# N-Formylkynurenine

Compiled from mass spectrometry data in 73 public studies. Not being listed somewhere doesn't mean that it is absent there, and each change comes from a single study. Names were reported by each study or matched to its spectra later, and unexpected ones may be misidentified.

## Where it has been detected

  blood plasma (Homo sapiens) — 7 studies
  liver (Mus musculus) — 5 studies
  blood serum (Homo sapiens) — 4 studies
  cultured cells (Bacillus subtilis) — 3 studies
  urine (Homo sapiens) — 3 studies
  kidney (Mus musculus) — 3 studies
  blood serum (Mus musculus) — 3 studies
  blood plasma (Mus musculus) — 3 studies
  blood serum (Canis lupus familiaris) — 2 studies
  lung (Mus musculus) — 2 studies
  cultured cells (Pseudomonas aeruginosa) — 2 studies
  blood plasma (Rattus norvegicus) — 2 studies
  whole animal (Aphaenogaster picea) — 1 study
  plant tissue (Astragalus membranaceus) — 1 study
  gill (Bathymodiolus puteoserpentis) — 1 study
  plant tissue (Begonia cucullata) — 1 study
  milk (Bos taurus) — 1 study
  skeletal muscle (Bos taurus) — 1 study
  plant tissue (Calystegia hederacea) — 1 study
  MDCK cells (Canis lupus familiaris) — 1 study
  plant tissue (Erythrina variegata) — 1 study
  MDA-MB-231 cells (Homo sapiens) — 1 study
  cord blood serum (Homo sapiens) — 1 study
  HT-29 cells (Homo sapiens) — 1 study
  induced neurons (Homo sapiens) — 1 study
  CD8 CAR-T cells (Homo sapiens) — 1 study
  MDA-MB-453 cells (Homo sapiens) — 1 study
  BT-549 cells (Homo sapiens) — 1 study
  IMR-90 cells (Homo sapiens) — 1 study
  clear cell renal cell carcinoma (Homo sapiens) — 1 study
  kidney (Homo sapiens) — 1 study
  cultured cells (Lacticaseibacillus casei) — 1 study
  liver (Macaca fascicularis) — 1 study
  blood serum (Macaca fascicularis) — 1 study
  hepatic portal vein serum (Macaca fascicularis) — 1 study
  small intestine contents (Mus musculus) — 1 study
  jejunum (Mus musculus) — 1 study
  duodenum content (Mus musculus) — 1 study
  CD8+ T cells (Mus musculus) — 1 study
  macrophages (Mus musculus) — 1 study
  macrophages (Mus musculus with Homo sapiens) — 1 study
  peritoneal macrophages (Mus musculus) — 1 study
  red blood cells (Mus musculus) — 1 study
  feces (Mus musculus) — 1 study
  duodenum (Mus musculus) — 1 study
  skeletal muscle (tibialis anterior) (Mus musculus) — 1 study
  skeletal muscle (upper arm) (Mus musculus) — 1 study
  heart (Mus musculus) — 1 study
  CAR-T cells (Mus musculus) — 1 study
  proximal small intestine contents (Mus musculus) — 1 study
  mid small intestine contents (Mus musculus) — 1 study
  distal small intestine contents (Mus musculus) — 1 study
  spleen (Mus musculus) — 1 study
  bone marrow-derived macrophages (Mus musculus) — 1 study
  bone marrow-derived macrophages (Mus musculus with Escherichia coli) — 1 study
  splenic Tfh cells (Mus musculus) — 1 study
  leaf (Nicotiana benthamiana) — 1 study
  plant tissue (Passiflora edulis) — 1 study
  cultured cells (Penicillium brevicompactum) — 1 study
  plant tissue (Perilla frutescens) — 1 study
  plant tissue (Pithecellobium dulce) — 1 study
  cultured cells (Porphyromonas gingivalis) — 1 study
  several tissues (Raphanus sativus) — 1 study
  cultured cells (Salmonella enterica) — 1 study
  leaf (Solanum lycopersicum) — 1 study
  seedling (Solanum lycopersicum) — 1 study
  plant tissue (Solanum nigrum) — 1 study
  root (Sorghum bicolor) — 1 study
  cultured cells (Streptomyces albus) — 1 study
  flag leaf (Triticum aestivum) — 1 study
  sea foam (microbial community) — 1 study
  stromatolite mat (microbial community) — 1 study
  dental plaque (microbial community with Homo sapiens) — 1 study
  feces (microbial community with Mus musculus) — 1 study

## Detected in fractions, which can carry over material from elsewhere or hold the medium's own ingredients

  cultured cells, culture medium (Staphylococcus aureus) — 2 studies
  culture medium (Burkholderia sp.) — 1 study
  BT-549 cells, culture medium (Homo sapiens) — 1 study
  MDA-MB-231 cells, culture medium (Homo sapiens) — 1 study
  culture medium (Homo sapiens) — 1 study
  heart interstitial fluid, interstitial fluid (Mus musculus) — 1 study
  kidney interstitial fluid, interstitial fluid (Mus musculus) — 1 study
  liver interstitial fluid, interstitial fluid (Mus musculus) — 1 study
  lung interstitial fluid, interstitial fluid (Mus musculus) — 1 study

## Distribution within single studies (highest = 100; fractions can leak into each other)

  Mus musculus: lung 100, heart 27, kidney 15, liver 7
  Mus musculus: lung interstitial fluid interstitial fluid 100, heart interstitial fluid interstitial fluid 70, kidney interstitial fluid interstitial fluid 66, liver interstitial fluid interstitial fluid 33

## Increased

  blood plasma of adult male trauma patients; venous thromboembolism vs no venous thromboembolism, in trauma patients: 1.6× (n=20)
  blood plasma of adult patients hospitalized with suspected infection and control participants; melioidosis vs Escherichia coli infection: 1.8× (n=22)
  bone marrow-derived macrophages from WT mice; heat-killed E. coli (18 h) vs untreated: 2.2× (n=6)
  CD8 CAR-T cells recovered from bone marrow of leukemia-bearing mice; MCJ knockout vs wild type: 4.5× (n=3)
  Porphyromonas gingivalis ATCC 33277 cells grown in TSB; curcumin vs untreated, 24 h anaerobic growth in TSB: 2.5× (n=3)
  red blood cells of mice; 11 Gy irradiation vs not irradiated, after saline infusion: 2.1× (n=4)
  spleen of aged C57BL/6 mice; HbbTh3/+ beta-thalassemia model vs wild type: 9.4× (n=9)
  urine of adults with cholelithiasis vs urine of adults; cholelithiasis with Liver-Gallbladder Damp-Heat syndrome vs healthy: 2.1× (n=28)

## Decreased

  bone marrow-derived macrophages from mice; killed Listeria innocua (4 h) vs untreated: 1.8× (n=4)
  culture medium of human BT549 triple-negative breast cancer cells grown in forced suspension; 10 µM AT-0174 vs DMSO: 4.4× (n=3)
  human BT549 breast cancer cells grown in suspension (poly-HEMA-coated plates); 10 µM AT-0174 vs DMSO vehicle: 2.5× (n=3)
  human BT549 breast cancer cells grown in suspension (poly-HEMA-coated plates); 10 µM 680C91 vs DMSO vehicle: 11× (n=3)
  Bacillus subtilis CU1065 cells grown in LB; 0.15 mM MnCl2 for 60 min vs untreated, yqgC sodA deletion: 1.6× (n=3)
  conditioned culture medium of human MDA-MB-453 cells grown attached; 10 µM AT-0174 vs DMSO, attached culture: 1.9× (n=3)
  conditioned culture medium of human MDA-MB-453 cells grown in forced suspension; 10 µM AT-0174 vs DMSO, suspension culture: 2.3× (n=3)
  duodenum of mice; 11 Gy irradiation vs not irradiated, after saline infusion: 4.7× (n=4)
  duodenum of mice; 11 Gy irradiation vs not irradiated, after iron dextran infusion: 6.1× (n=5)
  flag leaves of stay-green bread wheat genotype; high temperature vs control temperature, 10 days: 2.1× (n=6)
  liver of adult female BALB/c mice; 4T1 breast cancer (14 days) vs sham, in wild type: 1.9× (n=5)
  liver of adult female BALB/c mice; 4T1 breast cancer (14 days) vs sham, in Nnmt knockout: 2.3× (n=5)
  human MDA-MB-453 breast cancer cells cultured with 13C11-tryptophan; 10 µM 680C91 vs DMSO, 48 h, attached: 3.4× (n=3)

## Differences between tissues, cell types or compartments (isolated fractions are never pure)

  Homo sapiens; ccRCC tumour vs adjacent normal kidney, both sampled intraoperatively in vivo: 12× higher (n=5)
  Mus musculus; kidney vs heart: 2.6× lower (n=8)
  Mus musculus; liver vs heart: 4.2× lower (n=8)
  Mus musculus interstitial fluid; liver vs heart interstitial fluid: 2.9× lower (n=8)
  Mus musculus; lung vs heart: 3.7× higher (n=7)
  Mus musculus interstitial fluid; lung vs heart interstitial fluid: 1.9× higher (n=8)